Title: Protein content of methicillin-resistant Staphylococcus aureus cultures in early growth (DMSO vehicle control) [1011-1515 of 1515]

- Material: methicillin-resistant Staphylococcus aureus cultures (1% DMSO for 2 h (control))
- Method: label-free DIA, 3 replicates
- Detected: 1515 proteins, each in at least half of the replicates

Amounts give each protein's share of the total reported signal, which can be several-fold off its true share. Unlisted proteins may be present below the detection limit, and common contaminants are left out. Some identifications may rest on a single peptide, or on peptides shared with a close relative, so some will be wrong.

SAR1449 (Amino acid permease): 42 ppm; SAR1094 (Putative exported protein): 41 ppm; SAR0641 (ABC transporter extracellular binding protein): 41 ppm; SAR2264 (UPF0457 protein SAR2264): 41 ppm; SAR0624 (Putative esterase): 41 ppm; SAR0681 (Cupin_5 domain-containing protein): 41 ppm; SAR0014 (Cyclic-di-AMP phosphodiesterase): 40 ppm; SAR2599 (Putative dioxygenase): 40 ppm; glcT (Protein GlcT): 40 ppm; pcrA (ATP-dependent DNA helicase PcrA): 40 ppm; SAR1944 (Putative membrane protein): 40 ppm; SAR1028 (DUF2538 family protein): 40 ppm; SAR0322 (Protein-ADP-ribose hydrolase): 40 ppm; SAR1368 (Sodium:alanine symporter family protein): 40 ppm; SAR2615 (Putative exported protein): 39 ppm; queE (7-carboxy-7-deazaguanine synthase): 39 ppm; rimM (Ribosome maturation factor RimM): 39 ppm; SAR0187 (Branched-chain amino acid transport system carrier protein): 39 ppm; SAR1253 (HTH gntR-type domain-containing protein): 39 ppm; SAR0719 (Putative resolvase): 39 ppm; SAR2622 (LysR family regulatory protein): 39 ppm; SAR1675 (YqeG family HAD IIIA-type phosphatase): 39 ppm.
cdd (Cytidine deaminase): 38 ppm; cudA (Putative betaine aldehyde dehydrogenase): 38 ppm; SAR1928 (ABC transporter ATP-binding protein): 38 ppm; SAR0348 (ABC transporter ATP-binding protein): 38 ppm; SAR0744 (Putative DNA photolyase): 38 ppm; SAR0977 (Putative cation transport protein): 38 ppm; SAR2348 (Glyoxalase-like_dom domain-containing protein): 38 ppm; SAR1391 (SWIM-type domain-containing protein): 38 ppm; nadD (Probable nicotinate-nucleotide adenylyltransferase): 38 ppm; SAR0210 (Putative oxidoreductase): 37 ppm; SAR2523 (Putative membrane protein): 37 ppm; rbsD (D-ribose pyranase): 37 ppm; SAR1029 (Putative exported protein): 37 ppm; pth (Peptidyl-tRNA hydrolase): 37 ppm; SAR1053 (Putative membrane protein): 37 ppm; SAR1263 (Uncharacterized protein): 37 ppm; SAR2775 (Na(+)/dicarboxylate symporter): 37 ppm; SAR2692 (HTH-type transcriptional regulator): 37 ppm; SAR1794 (Aminotransferase class-V protein): 37 ppm; SAR1668 (Methyltransf_25 domain-containing protein): 37 ppm; lysP (Lysine-specific permease): 37 ppm; SAR1212 (UPF0122 protein SAR1212): 36 ppm.
SAR0346 (Putative DNA-binding protein): 36 ppm; SAR2586 (RelA_SpoT domain-containing protein): 36 ppm; SAR2008 (Prephenate dehydratase): 36 ppm; trmB (tRNA (guanine-N(7)-)-methyltransferase): 36 ppm; SAR2587 (DUF2188 domain-containing protein): 36 ppm; SAR1857 (Putative exported protein): 36 ppm; SAR1304 (Putative DNA-binding protein): 35 ppm; tagH (Teichoic acids export ATP-binding protein TagH): 35 ppm; SAR0270 (Uncharacterized protein): 35 ppm; SAR2174 (HMA domain-containing protein): 35 ppm; SAR2439 (TetR family regulatory protein): 35 ppm; SAR0049 (Methyltransf_11 domain-containing protein): 35 ppm; SAR2408 (PTS system, arbutin-like IIBC component): 35 ppm; SAR0740 (Putative cobalamin synthesis protein): 35 ppm; ribH (6,7-dimethyl-8-ribityllumazine synthase): 35 ppm; SAR2544 (ABC transporter ATP-binding protein): 35 ppm; cvfC (Conserved virulence factor C): 34 ppm; pknB (Non-specific serine/threonine protein kinase): 34 ppm; SAR1470 (MazG domain-containing protein): 34 ppm; SAR1885 (Peptidase_M78 domain-containing protein): 33 ppm; trhO (tRNA uridine(34) hydroxylase): 33 ppm; SAR0314 (Putative transcription regulator): 33 ppm.
SAR1824 (Putative membrane protein): 33 ppm; SAR0466 (MutT domain containing protein): 33 ppm; SAR0992 (Serine protease HtrA-like): 33 ppm; mobA (Probable molybdenum cofactor guanylyltransferase): 33 ppm; odhB (Dihydrolipoyllysine-residue succinyltransferase component of 2-oxoglutarate dehydrogenase complex): 33 ppm; purH (Bifunctional purine biosynthesis protein PurH): 33 ppm; ung (Uracil-DNA glycosylase): 33 ppm; SAR2426 (Putative membrane protein): 33 ppm; SAR0618 (Putative transport system lipoprotein): 33 ppm; copB (Probable copper-transporting P-type ATPase B): 32 ppm; SAR1010 (Putative membrane protein): 32 ppm; dapB (4-hydroxy-tetrahydrodipicolinate reductase): 32 ppm; SAR2679 (Alpha-acetolactate decarboxylase): 32 ppm; prfC (Peptide chain release factor 3): 32 ppm; SAR0228 (Putative glutamine amidotransferase class-I): 31 ppm; SAR1768 (DNA-(apurinic or apyrimidinic site) lyase MutM): 31 ppm; SAR2499 (Putative lipoprotein): 31 ppm; SAR1072 (Putative DNA-binding protein): 31 ppm; SAR1092 (Putative membrane protein): 31 ppm; SAR0889 (Cytosolic protein): 31 ppm; SAR0424 (Exotoxin): 31 ppm; SAR2688 (Signal transduction protein TRAP): 31 ppm.
SAR2434 (Uncharacterized protein): 31 ppm; ermA1 (rRNA adenine N-6-methyltransferase): 31 ppm; sasD (Putative surface anchored protein): 31 ppm; SAR2220 (ATP-grasp domain-containing protein): 30 ppm; SAR2017 (Peptidase C45 hydrolase domain-containing protein): 30 ppm; rsgA (Small ribosomal subunit biogenesis GTPase RsgA): 30 ppm; fmtA (Teichoic acid D-alanine hydrolase): 30 ppm; SAR0476 (Acetyltransferase (GNAT) family protein): 30 ppm; SAR0682 (DUF402 domain-containing protein): 30 ppm; SAR1422 (YozC): 30 ppm; SAR1097 (Putative methylase): 30 ppm; moaD (Molybdopterin synthase sulfur carrier subunit): 30 ppm; SAR2473 (Putative exported protein): 30 ppm; SAR1269 (YlbF family regulator): 30 ppm; SAR0906 (4HBT domain-containing protein): 30 ppm; arcC2 (Carbamate kinase 2): 29 ppm; hsdR (Type I restriction enzyme SauMRSORF196P endonuclease subunit): 29 ppm; scpB (Segregation and condensation protein B): 29 ppm; SAR0918 (NADH:flavin oxidoreductase / NADH oxidase family protein): 29 ppm; mfd (Transcription-repair-coupling factor): 29 ppm; SAR1922 (Serine hydrolase family protein): 29 ppm; arlR (Response regulator ArlR): 29 ppm.
acpS (Holo-[acyl-carrier-protein] synthase): 29 ppm; SAR2541 (Carboxylic ester hydrolase): 29 ppm; rnc (Ribonuclease 3): 29 ppm; uvrC (UvrABC system protein C): 29 ppm, detected in 2 of 3; SAR1071 (UPF0223 protein SAR1071): 29 ppm; SAR2436 (Putative membrane protein): 28 ppm; ecfA1 (Energy-coupling factor transporter ATP-binding protein EcfA1): 28 ppm; recU (Holliday junction resolvase RecU): 28 ppm; SAR1114 (Cell division protein ZapA): 28 ppm; SAR1999 (Putative DNA-binding protein): 28 ppm; mgt (Monofunctional glycosyltransferase): 28 ppm; SAR0776 (ABC transporter permease protein): 28 ppm; potA (Spermidine/putrescine import ATP-binding protein PotA): 28 ppm; SAR2118 (Putative membrane protein): 28 ppm; SAR1649 (Iron transporter): 28 ppm; SAR0900 (Putative pyridine nucleotide-disulphide oxidoreductase): 28 ppm; SAR2060 (Hypothetical phage protein): 28 ppm; SAR0981 (Esterase family protein): 28 ppm; SAR1191 (Peptide deformylase-like): 28 ppm; SAR0320 (Putative bacterial luciferase family protein): 27 ppm; SAR0886 (Putative 5'-nucleotidase): 27 ppm; mobB (Putative molybdopterin-guanine dinucleotide biosynthesis protein B): 27 ppm.
udk (Uridine kinase): 27 ppm; mreA (ABC transporter ATP-binding protein): 27 ppm; SAR1059 (Putative cytochrome ubiquinol oxidase): 27 ppm; dnaG (DNA primase): 27 ppm; dnaC (Replicative DNA helicase): 27 ppm; srrB (Sensor protein SrrB): 26 ppm; dal (Alanine racemase): 26 ppm; atpB (ATP synthase subunit a): 26 ppm; SAR0289 (DUF5085 family protein): 26 ppm; SAR2397 (Putative membrane protein): 26 ppm; SAR2600 (MarR family regulatory protein): 26 ppm; SAR0732 (Putative acetyltransferase): 26 ppm; pbpF (Penicillin-binding protein PBP2B): 26 ppm; divIB (Cell division protein DivIB): 26 ppm; metN2 (Methionine import ATP-binding protein MetN 2): 25 ppm; mnhA1 (Na(+)/H(+) antiporter subunit A1): 25 ppm; ureG (Urease accessory protein UreG): 25 ppm; SAR2490 (Sirohydrochlorin chelatase): 25 ppm; lyrA (Lysostaphin resistance protein A): 25 ppm; SAR0738 (ABC transporter ATP-binding protein): 25 ppm; crtP (4,4'-diaponeurosporene oxygenase): 25 ppm; menE (2-succinylbenzoate--CoA ligase): 25 ppm.
SAR2345 (AcrB/AcrD/AcrF family protein): 25 ppm; SAR1277 (Putative hydrolase): 25 ppm; SAR1494 (Putative lipoprotein): 25 ppm; gltT (Putative proton/sodium-glutamate symport protein): 25 ppm; cadC (Putative cadmium efflux system accessory protein): 25 ppm; fhuA (Ferrichrome transport ATP-binding protein): 24 ppm; SAR0655 (Putative Na+ dependent nucleoside transporter): 24 ppm; SAR0397 (Rho termination factor N-terminal domain-containing protein): 24 ppm; SAR1627 (5-formyltetrahydrofolate cyclo-ligase): 24 ppm; crtN (4,4'-diapophytoene desaturase (4,4'-diaponeurosporene-forming)): 24 ppm; glnR (Glutamine synthetase repressor): 24 ppm; rsbU (Putative sigma factor sigB regulation protein): 24 ppm; SAR2367 (Putative inosine-uridine preferring nucleoside hydrolase): 24 ppm; cshB (DEAD-box ATP-dependent RNA helicase CshB): 23 ppm; SAR1134 (Uncharacterized protein): 23 ppm; SAR2018 (Putative exported protein): 23 ppm; SAR0475 (GntR family regulatory protein): 23 ppm; tnpC2 (Transposase C 1): 23 ppm; tagX (Putative glycosyltransferase TagX): 23 ppm; yidC (Membrane protein insertase YidC): 23 ppm; recX (Regulatory protein RecX): 23 ppm; SAR2410 (Activator of Hsp90 ATPase homologue 1/2-like C-terminal domain-containing protein): 23 ppm.
ribBA (Riboflavin biosynthesis protein RibBA): 23 ppm; SAR2708 (S-formylglutathione hydrolase): 23 ppm; SAR0481 (Putative insertion element protein): 22 ppm; plsY (Glycerol-3-phosphate acyltransferase): 22 ppm; menA (1,4-dihydroxy-2-naphthoate octaprenyltransferase): 22 ppm; SAR1973 (Putative membrane protein): 22 ppm; SAR1952 (Hydroxyacid dehydrogenase): 22 ppm; dnaE (DNA polymerase III subunit alpha): 22 ppm; SAR0917 (Putative S1 RNA binding domain): 22 ppm; SAR0306 (Putative hemin import ATP-binding protein HrtA): 22 ppm; mecI (Methicillin resistance regulatory protein MecI): 22 ppm; SAR2720 (PTS transport system, IIABC component): 22 ppm; SAR0272 (Putative choloylglycine hydrolase): 22 ppm; SAR1950 (Putative membrane protein): 21 ppm; SAR2493 (Putative nitrite transporter): 21 ppm; SAR0795 (Bacillithiol system redox-active protein YtxJ): 21 ppm; cadA (Probable cadmium-transporting ATPase): 21 ppm; saeS (Histidine protein kinase SaeS): 21 ppm; pbp4 (Penicillin-binding protein 4): 21 ppm; SAR0859 (Organic hydroperoxide resistance protein-like): 21 ppm; SAR0794 (Putative lipoprotein): 21 ppm; SAR0773 (ABC transporter ATP-binding protein): 21 ppm.
SAR2265 (Putative membrane protein): 21 ppm; arsC (Arsenate reductase): 21 ppm; SAR2461 (Ferredoxin--NADP reductase): 20 ppm; SAR1802 (Haloacid dehalogenase-like hydrolase): 20 ppm; SAR2656 (NmrA domain-containing protein): 20 ppm; SAR0379 (Uncharacterized protein): 20 ppm; glpF (Putative glycerol uptake facilitator protein): 20 ppm; SAR1800 (Putative soluble hydrogenase subunit): 20 ppm; purS (Phosphoribosylformylglycinamidine synthase subunit PurS): 20 ppm; SAR1927 (Putative transporter protein): 20 ppm; SAR2020 (Putative membrane protein): 20 ppm; SAR1897 (NTPase): 20 ppm; SAR0781 (Putative proton-dependent oligopeptide transport protein): 20 ppm; SAR1419 (Putative branched-chain amino acid carrier protein SAR1419): 20 ppm; SAR1803 (PTS system IIBC component): 20 ppm; SAR2343 (DNA repair/chromosome segregation ATPase): 20 ppm; tenA (Aminopyrimidine aminohydrolase): 20 ppm; SAR0212 (Putative membrane protein): 20 ppm; SAR2433 (Thioesterase): 20 ppm; SAR1875 (Putative membrane protein insertion efficiency factor): 20 ppm; pcp (Pyrrolidone-carboxylate peptidase): 19 ppm; dltB (Teichoic acid D-alanyltransferase): 19 ppm.
SAR0825 (Epimerase family protein SAR0825): 19 ppm; hflX (GTPase HflX): 19 ppm; nanE (Putative N-acetylmannosamine-6-phosphate 2-epimerase): 19 ppm; rnr (Ribonuclease R): 19 ppm; nrdR (Transcriptional repressor NrdR): 19 ppm; tarA (N-acetylglucosaminyldiphosphoundecaprenol N-acetyl-beta-D-mannosaminyltransferase): 19 ppm; cysJ (Putative sulfite reductase): 19 ppm; purQ (Phosphoribosylformylglycinamidine synthase subunit PurQ): 19 ppm; opuCC (Putative glycine betaine/carnitine/choline-binding lipoprotein): 19 ppm; sle1 (N-acetylmuramoyl-L-alanine amidase sle1): 19 ppm; SAR2103 (Hypothetical phage protein): 19 ppm; tmcAL (tRNA(Met) cytidine acetate ligase): 18 ppm; SAR2546 (Putative lipoprotein): 18 ppm; SAR2610 (L-serine dehydratase): 18 ppm; pcrB (Heptaprenylglyceryl phosphate synthase): 18 ppm; smpB (SsrA-binding protein): 18 ppm; SAR2291 (MerR family regulatory protein): 18 ppm; SAR0338 (UPF0324 membrane protein SAR0338): 18 ppm; SAR0791 (CHY-type domain-containing protein): 18 ppm; SAR0768 (Putative para-aminobenzoate synthetase component): 18 ppm; SAR2299 (Divergent AAA domain protein): 18 ppm; cls2 (Cardiolipin synthase 2): 18 ppm.
SAR1256 (Putative short chain dehydrogenase): 18 ppm; SAR1189 (Putative lipoprotein): 18 ppm; SAR0653 (ABC transporter ATP-binding protein): 18 ppm; nth (Endonuclease III): 18 ppm; SAR0305 (Putative membrane protein): 18 ppm; dinG (3'-5' exonuclease DinG): 18 ppm; dnaB (Chromosome replication initiation/membrane attachment protein): 17 ppm; SAR1173 (Pseudouridine synthase): 17 ppm; SAR1027 (Putative acetyltransferase SAR1027): 17 ppm; sbi (Immunoglobulin-binding protein Sbi): 17 ppm; lipL (Octanoyl-[GcvH]:protein N-octanoyltransferase): 17 ppm; SAR2022 (Putative membrane protein): 17 ppm; SAR0521 (HTH-type transcriptional regulator NorG): 17 ppm; sstC (ABC transporter ATP-binding protein): 17 ppm; SAR0334 (Putative dioxygenase): 17 ppm; hrtA (Putative hemin import ATP-binding protein HrtA): 17 ppm; purK (N5-carboxyaminoimidazole ribonucleotide synthase): 16 ppm; SAR2589 (Putative transporter protein): 16 ppm; SAR1490 (DEAD/DEAH box helicase family protein): 16 ppm; SAR1285 (HTH cro/C1-type domain-containing protein): 16 ppm; SAR2505 (Putative transport system protein): 16 ppm; prmC (Release factor glutamine methyltransferase): 16 ppm.
SAR1544 (Hypothetical phage protein): 16 ppm; SAR2269 (Ala_racemase_N domain-containing protein): 16 ppm; SAR2253 (Putative exported protein): 16 ppm; SAR2657 (DUF2316 family protein): 16 ppm; cinA (Putative competence-damage inducible protein): 16 ppm; trpC (Indole-3-glycerol phosphate synthase): 16 ppm; SAR0629 (Phage integrase family protein): 16 ppm; SAR0858 (N-acetyltransferase domain-containing protein): 15 ppm; opuCA (Putative glycine betaine/carnitine/choline transport ATP-binding protein): 15 ppm; SAR2241 (ABC transporter ATP-binding protein): 15 ppm; scrR (Sucrose operon repressor): 15 ppm; SAR0850 (Phage protein): 15 ppm; SAR0108 (Putative peptidase): 15 ppm; SAR1298 (Transposon-related protein): 15 ppm; SAR0460 (Putative Cys/Met metabolism PLP-dependent enzyme): 15 ppm; sasF (Putative surface anchored protein): 15 ppm; scpA (Segregation and condensation protein A): 15 ppm; SAR1096 (DUF7147 domain-containing protein): 15 ppm; SAR1672 (CRM domain-containing protein): 14 ppm; SAR2107 (Uncharacterized leukocidin-like protein 1): 14 ppm; SAR1464 (DnaB_2 domain-containing protein): 14 ppm; SAR0356 (Cys/Met metabolism PLP-dependent enzyme): 14 ppm.
nadK (NAD kinase): 14 ppm; SAR0047 (Persulfide-sensing transcriptional repressor CstR): 14 ppm; SAR1874 (Nudix hydrolase domain-containing protein): 14 ppm; SAR0327 (Putative PTS transport system protein): 14 ppm; SAR0664 (Putative membrane protein): 14 ppm; SAR0307 (Putative membrane protein): 14 ppm; SAR0147 (Putative nucleotidase): 14 ppm; SAR2723 (Putative exported protein): 14 ppm; SAR0450 (Putative cobalamin synthesis protein): 13 ppm; SAR2633 (TetR family regulatory protein): 13 ppm; SAR0663 (Uncharacterized protein): 13 ppm; SAR2349 (Uncharacterized HTH-type transcriptional regulator SAR2349): 13 ppm; SAR0486 (PSP1 C-terminal domain-containing protein): 13 ppm; mcsB (Protein-arginine kinase): 13 ppm; SAR1432 (Probable CtpA-like serine protease): 13 ppm; SAR2399 (Putative transcription regulator): 13 ppm; SAR0536 (NYN domain-containing protein): 13 ppm; SAR2670 (Putative membrane protein): 13 ppm; rnhC (Ribonuclease HIII): 13 ppm; hemD (Uroporphyrinogen-III synthase): 13 ppm; SAR2428 (Putative membrane protein): 13 ppm; SAR0614 (DUF1934 family protein): 13 ppm.
SAR1956 (Putative multidrug export ATP-binding/permease protein SAR1956): 13 ppm; nrdD (Anaerobic ribonucleoside-triphosphate reductase): 13 ppm; ilvC (Ketol-acid reductoisomerase (NADP(+))): 12 ppm; SAR1699 (Tetratricopeptide repeat protein): 12 ppm; modC (Putative molybdenum transport ATP-binding protein): 12 ppm; ilvD (Dihydroxy-acid dehydratase): 12 ppm; lacG (6-phospho-beta-galactosidase): 12 ppm; SAR2026 (GntR family regulatory protein): 12 ppm; purN (Phosphoribosylglycinamide formyltransferase): 12 ppm; SAR0589 (Putative amino acid permease): 12 ppm; rlp (RGD-containing lipoprotein): 12 ppm; SAR2611 (L-serine deaminase): 12 ppm; msrR (Regulatory protein MsrR): 12 ppm; SAR1583 (AraC family regulatory protein): 12 ppm; SAR2279 (Putative exported protein): 12 ppm; SAR1148 (Putative DNA-binding protein): 12 ppm; hisD (Histidinol dehydrogenase): 12 ppm; SAR2640 (D-lactate dehydrogenase): 11 ppm; SAR2787 (Uncharacterized protein): 11 ppm; SAR0801 (Putative glycosyl transferase): 11 ppm; SAR0294 (TIGR01741 family protein): 11 ppm; SAR2270 (Siderophore biosynthesis protein): 11 ppm.
SAR1244 (Putative ribosomal protein): 11 ppm; tnpB1 (Transposase B 1): 11 ppm; SAR2204 (Threonylcarbamoyl-AMP synthase): 11 ppm; SAR1093 (YlbF family regulator): 11 ppm; SAR2411 (Putative transport protein): 11 ppm; SAR0202 (Glutathione hydrolase proenzyme): 11 ppm; moeB (Putative molybdopterin synthase sulfurylase): 11 ppm; isdI (Heme oxygenase (staphylobilin-producing) 2): 11 ppm; SAR0622 (Putative exported protein): 10 ppm; SAR1937 (UPF0754 membrane protein SAR1937): 10 ppm; SAR2019 (Putative membrane protein): 10 ppm; SAR0695 (Putative membrane protein): 10 ppm; SAR0107 (Uncharacterized HTH-type transcriptional regulator SAR0107): 10 ppm; uppP (Undecaprenyl-diphosphatase): 10 ppm; gapA2 (Glyceraldehyde-3-phosphate dehydrogenase 2): 10 ppm; mnhA2 (Putative antiporter subunit mnhA2): 9.9 ppm; SAR0668 (Epimerase domain-containing protein): 9.9 ppm; thiM (Hydroxyethylthiazole kinase): 9.5 ppm; SAR0587 (YwdI family protein): 9.5 ppm; SAR2487 (Uroporphyrinogen-III C-methyltransferase): 9.4 ppm; SAR1756 (Uncharacterized protein): 9.4 ppm; SAR0905 (Putative transporter protein): 9.3 ppm.
SAR2437 (Putative transport protein): 9.2 ppm; SAR2689 (YozE_SAM_like domain-containing protein): 9.2 ppm; thrB (Homoserine kinase): 9.1 ppm; SAR2054 (Hypothetical phage protein): 9.1 ppm; SAR2391 (Putative N-acetylmuramoyl-L-alanine amidase): 9.1 ppm; SAR2598 (Putative phospholipase/carboxylesterase): 8.9 ppm; mnhC1 (Na(+)/H(+) antiporter subunit C1): 8.9 ppm; SAR1692 (Putative peptidase): 8.8 ppm; SAR2293 (Lysostaphin): 8.8 ppm; sbcC (Nuclease SbcCD subunit C): 8.8 ppm; tadA (tRNA-specific adenosine deaminase): 8.8 ppm; SAR1415 (DUF1033 family protein): 8.8 ppm; SAR2741 (Peptide-methionine (S)-S-oxide reductase): 8.7 ppm; SAR0459 (Pyridoxal-phosphate dependent enzyme): 8.7 ppm; truA (tRNA pseudouridine synthase A): 8.6 ppm; glpQ (Putative glycerophosphoryl diester phosphodiesterase): 8.5 ppm; SAR0824 (Putative malolactic enzyme): 8.3 ppm; SAR1023 (Aminotransferase): 8.2 ppm; SAR2467 (DUF1722 domain-containing protein): 8.2 ppm; SAR2274 (Putative membrane protein): 8.2 ppm; ugtP (Processive diacylglycerol beta-glucosyltransferase): 8.1 ppm, detected in 2 of 3; SAR0241 (Putative PTS transport system, IIB component): 8.1 ppm.
SAR1289 (Putative exported protein): 8.1 ppm; mnhG1 (Na(+)/H(+) antiporter subunit G1): 7.9 ppm; SAR2294 (Uncharacterized hydrolase SAR2294): 7.9 ppm; malR (Maltose operon transcriptional repressor): 7.9 ppm; SAR0230 (Putative extracellular solute-binding lipoprotein): 7.8 ppm; SAR0357 (Putative DNA-binding protein): 7.8 ppm; SAR2568 (DUF1413 domain-containing protein): 7.8 ppm; capO (Capsular polysaccharide synthesis enzyme): 7.8 ppm; ureE (Urease accessory protein UreE): 7.6 ppm; SAR0755 (Putative membrane protein): 7.5 ppm; araB (Ribulokinase): 7.5 ppm; topB (DNA topoisomerase 3): 7.3 ppm; SAR2387 (Putative membrane protein): 7.3 ppm; nanA (N-acetylneuraminate lyase): 7.3 ppm; SAR1801 (D-3-phosphoglycerate dehydrogenase): 7.2 ppm; SAR0110 (Putative Na+/Pi-cotransporter protein): 7.1 ppm; proP (Putative proline/betaine transporter): 6.9 ppm; SAR0508 (Putative cell division protein): 6.8 ppm; spxH (ClpXP adapter protein SpxH): 6.7 ppm; SAR2260 (Putative transport protein): 6.7 ppm; gtfB (UDP-N-acetylglucosamine--peptide N-acetylglucosaminyltransferase stabilizing protein GtfB): 6.7 ppm; SAR2400 (Putative amino acid permease): 6.6 ppm.
SAR2235 (Putative membrane protein): 6.6 ppm; SAR2452 (ABC transporter ATP_binding protein): 6.6 ppm; SAR0262 (GntR family regulatory protein): 6.5 ppm; radA (DNA repair protein RadA): 6.5 ppm; fmhA (Aminoacyltransferase FemA): 6.5 ppm; SAR0263 (Putative PTS transport system protein): 6.4 ppm; SAR0404 (Uncharacterized protein): 6.4 ppm; rsmI (Ribosomal RNA small subunit methyltransferase I): 6.2 ppm; SAR0265 (Methyltransf_25 domain-containing protein): 6.2 ppm; xerC (Tyrosine recombinase XerC): 6.1 ppm; SAR0601 (Putative DNA-binding protein): 6.1 ppm; moaC (Cyclic pyranopterin monophosphate synthase): 6 ppm; hisZ (ATP phosphoribosyltransferase regulatory subunit): 6 ppm; SAR2759 (Putative pyridoxal phosphate-dependent acyltransferase): 6 ppm; SAR1798 (GP-PDE domain-containing protein): 6 ppm; SAR1730 (Putative membrane protein): 6 ppm; nreB (Oxygen sensor histidine kinase NreB): 5.9 ppm; SAR1664 (DNA_pol3_delta domain-containing protein): 5.9 ppm; SAR2430 (Sodium/glutamate symporter): 5.7 ppm; rpmG3 (Large ribosomal subunit protein bL33C): 5.7 ppm; SAR0549 (RNA-binding protein SAR0549): 5.6 ppm; SAR1865 (Putative membrane protein): 5.6 ppm.
lacD (Tagatose 1,6-diphosphate aldolase): 5.4 ppm; SAR0697 (Putative hemin import ATP-binding protein HrtA): 5.4 ppm; SAR1961 (Putative membrane protein): 5.3 ppm; SAR0817 (Tetratricopeptide repeat protein): 5.3 ppm; SAR0290 (DUF5085 family protein): 5.2 ppm; SAR1420 (VWFA domain-containing protein): 5.1 ppm; SAR2149 (Putative exported protein): 5.1 ppm; SAR2788 (Putative exported protein): 5.1 ppm; veg (Uncharacterized protein): 5 ppm; SAR2046 (Hypothetical phage protein): 4.9 ppm; ilvB (Acetolactate synthase): 4.9 ppm; mrnC (Mini-ribonuclease 3): 4.9 ppm; SAR2468 (AraC family regulatory protein): 4.9 ppm; SAR0358 (Putative membrane protein): 4.8 ppm; SAR2085 (Hypothetical phage protein): 4.7 ppm; ruvB (Holliday junction branch migration complex subunit RuvB): 4.7 ppm; spsA (Inactive signal peptidase IA): 4.6 ppm; SAR1660 (Heme chaperone HemW): 4.4 ppm; SAR2673 (Putative DNA-binding protein): 4.4 ppm; SAR1894 (Putative exported protein): 4.3 ppm, detected in 2 of 3; SAR1840 (Putative exported protein): 4.2 ppm; SAR2548 (Putative membrane protein): 4.1 ppm.
SAR0205 (Putative ABC transporter, ATP-binding protein): 4.1 ppm; SAR1452 (Putative 5'-3' exonuclease): 4 ppm; hptR (Transcriptional regulatory protein HptR): 4 ppm; SAR2616 (Thioredoxin domain-containing protein): 3.9 ppm; SAR1491 (HTH_40 domain-containing protein): 3.9 ppm; SAR1703 (Putative oxygenase): 3.6 ppm; SAR1127 (Fibrinogen-binding protein): 3.6 ppm; SAR1078 (Putative membrane protein): 3.5 ppm; SAR0286 (DUF5082 domain-containing protein): 3.5 ppm; SAR0841 (Putative acetyltransferase): 3.5 ppm; SAR0323 (Deacetylase sirtuin-type domain-containing protein): 3.5 ppm; SAR2674 (PepX_C domain-containing protein): 3.4 ppm; SAR1846 (Methyltransferase domain-containing protein): 3.2 ppm; SAR0235 (Putative PTS transport system, IIBC component): 3 ppm; ecfA2 (Energy-coupling factor transporter ATP-binding protein EcfA2): 2.9 ppm; glnQ (Glutamine transport ATP-binding protein): 2.8 ppm; SAR1151 (Putative haloacid dehalogenase-like hydrolase): 2.7 ppm; SAR2061 (Hypothetical phage protein): 2.5 ppm, detected in 2 of 3; SAR0703 (Plasmid replication initiation protein): 2.4 ppm; dabA (Probable inorganic carbon transporter subunit DabA): 2.4 ppm; recG (ATP-dependent DNA helicase RecG): 2.4 ppm; uhpT (Putative sugar phosphate transport protein): 2.3 ppm.
trpE (Anthranilate synthase component I): 2.3 ppm; SAR0975 (Putative RNA pseudouridylate synthase): 2.2 ppm; SAR1849 (Proline dehydrogenase): 2.2 ppm; SAR0637 (Sodium/hydrogen exchanger family protein): 2.2 ppm; qoxC (Probable quinol oxidase subunit 3): 2.1 ppm; mnhE1 (Na(+)/H(+) antiporter subunit E1): 1.7 ppm; menC (o-succinylbenzoate synthase): 1.7 ppm; vraB (Putative acetyl-CoA C-acetyltransferase VraB): 1.6 ppm; leuB (3-isopropylmalate dehydrogenase): 1.5 ppm; SAR1348 (CAP domain-containing protein): 1.5 ppm, detected in 2 of 3; ilvA (L-threonine dehydratase biosynthetic IlvA): 1.5 ppm, detected in 2 of 3; trpB (Tryptophan synthase beta chain): 1.5 ppm; lysC (Aspartokinase): 1.5 ppm, detected in 2 of 3; lspA (Lipoprotein signal peptidase): 1.5 ppm; pyrP (Putative uracil permease): 1.4 ppm; SAR0145 (Putative lipoprotein): 1.3 ppm; SAR0198 (ABC transporter ATP-binding protein): 1.3 ppm, detected in 2 of 3; SAR0382 (Putative terminase small subunit): 1.2 ppm; ssaA2 (Staphylococcal secretory antigen ssaA2): 1.1 ppm; trmR (tRNA 5-hydroxyuridine methyltransferase): 1.1 ppm; SAR0319 (NADH:flavin oxidoreductase/NADH oxidase family protein): 1 ppm; SAR1084 (DUF2197 domain-containing protein): 0.87 ppm.
miaA (tRNA dimethylallyltransferase): 0.85 ppm; betA (Oxygen-dependent choline dehydrogenase): 0.79 ppm, detected in 2 of 3; SAR1060 (Putative membrane protein): 0.77 ppm, detected in 2 of 3; SAR2150 (Protein SprT-like): 0.77 ppm, detected in 2 of 3; SAR2609 (Acetyltransferase (GNAT) family protein): 0.73 ppm; SAR1707 (Putative ATPase): 0.71 ppm; lip1 (Lipase 1): 0.67 ppm; SAR0507 (S4 domain containing protein): 0.6 ppm; walK (Sensor protein kinase WalK): 0.57 ppm; SAR2050 (Immunodominant staphylococcal antigen A): 0.55 ppm, detected in 2 of 3; recO (DNA repair protein RecO): 0.55 ppm, detected in 2 of 3; SAR2718 (Putative exported protein): 0.5 ppm, detected in 2 of 3; cca (CCA-adding enzyme): 0.5 ppm; holB (DNA polymerase III subunit delta'): 0.45 ppm, detected in 2 of 3; SAR0229 (Putative membrane protein): 0.3 ppm, detected in 2 of 3; lip2 (Lipase 2): 0.28 ppm, detected in 2 of 3; sasC (Putative surface anchored protein): 0.26 ppm; SAR1434 (UPF0346 protein SAR1434): 0.24 ppm, detected in 2 of 3; SAR1293 (DUF87 domain-containing protein): 0.2 ppm, detected in 2 of 3; SAR1883 (Uncharacterized protein): 0.17 ppm; SAR2742 (Acetyltransferase (GNAT) family protein): 0.064 ppm, detected in 2 of 3.